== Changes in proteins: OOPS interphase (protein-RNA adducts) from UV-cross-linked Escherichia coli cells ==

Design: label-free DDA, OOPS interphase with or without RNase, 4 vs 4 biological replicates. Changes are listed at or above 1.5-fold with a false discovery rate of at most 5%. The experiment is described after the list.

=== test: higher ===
lpp (Major outer membrane lipoprotein Lpp): 6.3-fold, 4/4 agree; ftsK (DNA translocase FtsK): 4.1-fold, 4/4 agree; cra (Catabolite repressor/activator): 3.8-fold, 4/4 agree; ygiM (Uncharacterized protein YgiM): 3.3-fold, 4/4 agree; ptsG (PTS system glucose-specific EIICB component): 3.2-fold, 4/4 agree; glgA (Glycogen synthase): 3.2-fold, 4/4 agree; ssb (Single-stranded DNA-binding protein): 3.2-fold, 4/4 agree; gadC (Glutamate/gamma-aminobutyrate antiporter): 3-fold, 4/4 agree; ivy (Inhibitor of vertebrate lysozyme): 3-fold, 4/4 agree; pal (Peptidoglycan-associated lipoprotein): 3-fold, 4/4 agree; uvrB (UvrABC system protein B): 2.8-fold, 4/4 agree; cyoB (Cytochrome bo(3) ubiquinol oxidase subunit 1): 2.7-fold, 4/4 agree; feoB (Fe(2+) transporter FeoB): 2.7-fold, 4/4 agree; pepQ (Xaa-Pro dipeptidase): 2.7-fold, 3/3 agree; entF (Enterobactin synthase component F): 2.6-fold, 4/4 agree; frmA (S-(hydroxymethyl)glutathione dehydrogenase): 2.5-fold, 4/4 agree.
ghxP (Guanine/hypoxanthine permease GhxP): 2.5-fold, 4/4 agree; nusG (Transcription termination/antitermination protein NusG): 2.5-fold, 4/4 agree; proP (Proline/betaine transporter): 2.5-fold, 4/4 agree; mdtF (Multidrug resistance protein MdtF): 2.5-fold, 4/4 agree; degP (Periplasmic serine endoprotease DegP): 2.5-fold, 4/4 agree; dam (DNA adenine methylase): 2.4-fold, 3/3 agree; aceE (Pyruvate dehydrogenase E1 component): 2.3-fold, 4/4 agree; purL (Phosphoribosylformylglycinamidine synthase): 2.3-fold, 4/4 agree; gadA (Glutamate decarboxylase alpha): 2.3-fold, 4/4 agree; uvrA (UvrABC system protein A): 2.3-fold, 4/4 agree; entE (Enterobactin synthase component E): 2.3-fold, 4/4 agree; hemL (Glutamate-1-semialdehyde 2,1-aminomutase): 2.2-fold, 4/4 agree; ompA (Outer membrane protein A): 2.2-fold, 4/4 agree; atpA (ATP synthase subunit alpha): 2.2-fold, 4/4 agree; ompT (Protease 7): 2.2-fold, 3/3 agree; glnA (Glutamine synthetase): 2.2-fold, 4/4 agree.
yncE (Uncharacterized protein YncE): 2.1-fold, 4/4 agree; glmU (Bifunctional protein GlmU): 2.1-fold, 3/3 agree; fbaA (Fructose-bisphosphate aldolase class 2): 2.1-fold, 4/4 agree; hisD (Histidinol dehydrogenase): 2.1-fold, 4/4 agree; speA (Biosynthetic arginine decarboxylase): 2-fold, 4/4 agree; glgB (1,4-alpha-glucan branching enzyme GlgB): 2-fold, 3/3 agree; kdsA (2-dehydro-3-deoxyphosphooctonate aldolase): 2-fold, 4/4 agree; purT (Formate-dependent phosphoribosylglycinamide formyltransferase): 2-fold, 4/4 agree; pyrC (Dihydroorotase): 2-fold, 4/4 agree; entC (Isochorismate synthase EntC): 1.9-fold, 4/4 agree; atpD (ATP synthase subunit beta): 1.9-fold, 4/4 agree; ybiS (Probable L,D-transpeptidase YbiS): 1.9-fold, 4/4 agree; ompC (Outer membrane porin C): 1.9-fold, 4/4 agree; groEL (Chaperonin GroEL): 1.8-fold, 4/4 agree; metE (5-methyltetrahydropteroyltriglutamate--homocysteine methyltransferase): 1.8-fold, 4/4 agree; lpxD (UDP-3-O-(3-hydroxymyristoyl)glucosamine N-acyltransferase): 1.8-fold, 4/4 agree.
glmS (Glutamine--fructose-6-phosphate aminotransferase [isomerizing]): 1.8-fold, 4/4 agree; rpoC (DNA-directed RNA polymerase subunit beta'): 1.8-fold, 4/4 agree; ppc (Phosphoenolpyruvate carboxylase): 1.7-fold, 4/4 agree; metG (Methionine--tRNA ligase): 1.7-fold, 4/4 agree; gadB (Glutamate decarboxylase beta): 1.7-fold, 4/4 agree; trpB (Tryptophan synthase beta chain): 1.6-fold, 4/4 agree; carB (Carbamoyl phosphate synthase large chain): 1.6-fold, 4/4 agree; kduI (4-deoxy-L-threo-5-hexosulose-uronate ketol-isomerase): 1.6-fold, 4/4 agree; pheT (Phenylalanine--tRNA ligase beta subunit): 1.6-fold, 4/4 agree; glyA (Serine hydroxymethyltransferase): 1.5-fold, 4/4 agree; purH (Bifunctional purine biosynthesis protein PurH): 1.5-fold, 4/4 agree; guaB (Inosine-5'-monophosphate dehydrogenase): 1.5-fold, 4/4 agree; rpoB (DNA-directed RNA polymerase subunit beta): 1.5-fold, 4/4 agree.

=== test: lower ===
grcA (Autonomous glycyl radical cofactor): 4.7-fold, 3/3 agree; rpsN (Small ribosomal subunit protein uS14): 3.7-fold, 4/4 agree; csrA (Translational regulator CsrA): 3.4-fold, 4/4 agree; asnC (Regulatory protein AsnC): 3.3-fold, 4/4 agree; cspE (Cold shock-like protein CspE): 3.2-fold, 4/4 agree; rpmC (Large ribosomal subunit protein uL29): 3.1-fold, 4/4 agree; rplL (Large ribosomal subunit protein bL12): 3.1-fold, 4/4 agree; rluF (Dual-specificity RNA pseudouridine synthase RluF): 3.1-fold, 3/3 agree; rluB (Ribosomal large subunit pseudouridine synthase B): 3.1-fold, 4/4 agree; acpP (Acyl carrier protein): 3-fold, 4/4 agree; tilS (tRNA(Ile)-lysidine synthase): 3-fold, 4/4 agree; rplW (Large ribosomal subunit protein uL23): 3-fold, 4/4 agree.
cpxR (Transcriptional regulatory protein CpxR): 2.9-fold, 3/3 agree; prfB (Peptide chain release factor 2): 2.6-fold, 4/4 agree; ffh (Signal recognition particle protein): 2.6-fold, 4/4 agree; trmD (tRNA (guanine-N(1)-)-methyltransferase): 2.5-fold, 4/4 agree; cspC (Cold shock-like protein CspC): 2.5-fold, 4/4 agree; rlmL (Ribosomal RNA large subunit methyltransferase K/L): 2.4-fold, 4/4 agree; yafD (UPF0294 protein YafD): 2.3-fold, 2/2 agree; cspA (Cold shock protein CspA): 2.3-fold, 4/4 agree; gatY (D-tagatose-1,6-bisphosphate aldolase subunit GatY): 2.3-fold, 3/3 agree; rplD (Large ribosomal subunit protein uL4): 2.3-fold, 4/4 agree; yfiA (Ribosome-associated factor Y): 2.3-fold, 4/4 agree; rpsS (Small ribosomal subunit protein uS19): 2.2-fold, 4/4 agree.
ybiT (Probable ATP-binding protein YbiT): 2.2-fold, 3/3 agree; rpsA (Small ribosomal subunit protein bS1): 2.2-fold, 4/4 agree; rpmF (Large ribosomal subunit protein bL32): 2.2-fold, 4/4 agree; rpsG (Small ribosomal subunit protein uS7): 2.2-fold, 4/4 agree; clpA (ATP-dependent Clp protease ATP-binding subunit ClpA): 2.2-fold, 4/4 agree; dps (DNA protection during starvation protein): 2.1-fold, 4/4 agree; obg (GTPase Obg): 2-fold, 4/4 agree; yibL (Uncharacterized protein YibL): 2-fold, 4/4 agree; lysU (Lysine--tRNA ligase, heat inducible): 2-fold, 4/4 agree; rpsR (Small ribosomal subunit protein bS18): 2-fold, 4/4 agree; proXp-y (Multifunctional Ser/Thr-tRNA deacylase ProXp-y): 2-fold, 4/4 agree; rplI (Large ribosomal subunit protein bL9): 2-fold, 4/4 agree.
darP (Dual-action ribosomal maturation protein DarP): 2-fold, 4/4 agree; rbfA (Ribosome-binding factor A): 2-fold, 4/4 agree; rpsJ (Small ribosomal subunit protein uS10): 2-fold, 4/4 agree; yfiF (Uncharacterized tRNA/rRNA methyltransferase YfiF): 1.9-fold, 4/4 agree; rlmI (Ribosomal RNA large subunit methyltransferase I): 1.9-fold, 4/4 agree; trxA (Thioredoxin 1): 1.9-fold, 4/4 agree; rpsC (Small ribosomal subunit protein uS3): 1.9-fold, 4/4 agree; rpsM (Small ribosomal subunit protein uS13): 1.9-fold, 4/4 agree; trpC (Tryptophan biosynthesis protein TrpCF): 1.9-fold, 4/4 agree; rpsU (Small ribosomal subunit protein bS21): 1.9-fold, 4/4 agree; deaD (ATP-dependent RNA helicase DeaD): 1.8-fold, 4/4 agree; rpsE (Small ribosomal subunit protein uS5): 1.8-fold, 4/4 agree.
rsuA (Ribosomal small subunit pseudouridine synthase A): 1.8-fold, 4/4 agree; infC (Translation initiation factor IF-3): 1.8-fold, 4/4 agree; smpB (SsrA-binding protein): 1.8-fold, 4/4 agree; rplJ (Large ribosomal subunit protein uL10): 1.8-fold, 4/4 agree; hfq (RNA-binding protein Hfq): 1.8-fold, 4/4 agree; secA (Protein translocase subunit SecA): 1.8-fold, 4/4 agree; tgt (Queuine tRNA-ribosyltransferase): 1.8-fold, 4/4 agree; yceD (Large ribosomal RNA subunit accumulation protein YceD): 1.7-fold, 4/4 agree; dusA (tRNA-dihydrouridine(20/20a) synthase): 1.7-fold, 4/4 agree; truD (tRNA pseudouridine synthase D): 1.7-fold, 4/4 agree; bipA (Large ribosomal subunit assembly factor BipA): 1.7-fold, 4/4 agree; rplQ (Large ribosomal subunit protein bL17): 1.7-fold, 4/4 agree.
rpsI (Small ribosomal subunit protein uS9): 1.6-fold, 4/4 agree; ybeZ (PhoH-like protein): 1.6-fold, 4/4 agree; rplV (Large ribosomal subunit protein uL22): 1.6-fold, 4/4 agree; rpsK (Small ribosomal subunit protein uS11): 1.6-fold, 4/4 agree; proQ (RNA chaperone ProQ): 1.6-fold, 4/4 agree; trmA (tRNA/tmRNA (uracil-C(5))-methyltransferase): 1.6-fold, 4/4 agree; infB (Translation initiation factor IF-2): 1.6-fold, 4/4 agree; trmB (tRNA (guanine-N(7)-)-methyltransferase): 1.5-fold, 3/3 agree.

What differed: RNase digestion vs no RNase. Escherichia coli K-12 DH5α grown in M9 salts with 10% LB was UV-cross-linked at 254 nm in the culture. Protein–RNA adducts were then isolated from the interface of an acidic phenol–chloroform extraction (orthogonal organic phase separation, OOPS). Part of each interphase preparation was digested with RNase before further extraction. Proteins held at the interface through cross-linked RNA are lost on digestion, which separates genuine RNA binders from proteins that partition there for other reasons.

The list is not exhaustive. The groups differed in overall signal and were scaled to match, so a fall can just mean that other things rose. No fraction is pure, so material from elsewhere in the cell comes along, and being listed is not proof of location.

Proteins lost after RNase treatment include many ribosomal proteins (uS14, uL29, bL12, uL23, bS1) and the RNA-binding regulators CsrA, Hfq and CspA, CspC and CspE. RNA-modifying enzymes such as RluB, RluF, TilS, TrmD and RlmL also fall. Proteins that rise, such as Lpp, Pal, OmpA, membrane transporters and the single-stranded DNA-binding protein SSB, are most likely retained at the interface independently of RNA, so they appear relatively enriched once RNA-bound proteins are removed, rather than being gained.